Inward rectifier potassium channel 2 (KCNJ2), Homo sapiens

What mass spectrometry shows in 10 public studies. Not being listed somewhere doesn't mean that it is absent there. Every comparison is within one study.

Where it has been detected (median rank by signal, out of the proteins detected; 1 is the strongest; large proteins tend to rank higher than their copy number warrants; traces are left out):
• iPSC-derived macrophages — no. 3700 of 5300 (1 study)

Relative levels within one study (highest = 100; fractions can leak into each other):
• RS4;11 cells cell surface 100, BEL-1 cells cell surface 7
• MHH-CALL-2 cells 100, 697 cells 75, NALM-16 cells 75, P30-OHKUBO cells 59, down to NALL-1 cells 3

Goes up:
• nsp15 H235A EndoU mutant vs wild-type SARS-CoV-2 (72 h), in human stem cell-derived lung alveolar type II epithelial cells: quantified only in H235A 72h (n=3)
• nsp15 K290A EndoU mutant vs wild-type SARS-CoV-2 (72 h), in human stem cell-derived lung alveolar type II epithelial cells: quantified only in K290A 72h (n=3)
• serum starvation (0.01% FBS, 1 day) vs complete medium, in proliferative early-passage human IMR90 lung fibroblasts: quantified only in Starvation (n=3)
• replicative senescence vs proliferative cells, in human IMR90 lung fibroblasts: quantified only in Senescent (n=4)
• squamous cell carcinoma vs adenocarcinoma, in early-stage non-small cell lung cancer tumours: 1.4x (n=32)
• IFN-γ (48 h) vs no IFN-γ, both with negative control siRNA, in human NCI-H1944 lung adenocarcinoma cells: 3x (n=3)
• IFN-γ (24 h) vs no IFN-γ, both with PTP4A1 siRNA, in human NCI-H1944 lung adenocarcinoma cells: 1.4x (n=3)
• IFN-γ (48 h) vs no IFN-γ, both with PTP4A1 siRNA, in human NCI-H1944 lung adenocarcinoma cells: 3x (n=3)
• EZH2 inhibitor vs DMSO, in human SU-DHL-6 diffuse large B cell lymphoma cells: 2x (n=4)
• DOT1L inhibitor plus EZH2 inhibitor vs DMSO, in human SU-DHL-6 diffuse large B cell lymphoma cells: 1.6x (n=4)

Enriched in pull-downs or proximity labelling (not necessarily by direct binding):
• Kir2.1 wild-type BioID vs transmembrane control BioID, in BirA*-FLAG bait BioID streptavidin pull-downs from human Flp-In T-REx 293 cells: quantified only in Kir2.1 WT (n=3)
• Kir2.1 Δ314-315 mutant BioID vs transmembrane control BioID, in BirA*-FLAG bait BioID streptavidin pull-downs from human Flp-In T-REx 293 cells: quantified only in Kir2.1 mutant (n=3)

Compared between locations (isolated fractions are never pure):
• RS4;11 B-ALL cells vs EBV B lymphoblastoid cells, in Homo sapiens cell surface: quantified only in RS4;11 (n=3)

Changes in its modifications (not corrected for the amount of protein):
• T347 phosphorylation (P63252): 10% serum (10 min) vs untreated, in human DLD-1 cells: 2.4x lower (n=4)
• T347 phosphorylation (P63252): 10% serum (10 min) vs untreated, in human ML-1 cells: 2.8x lower (n=4)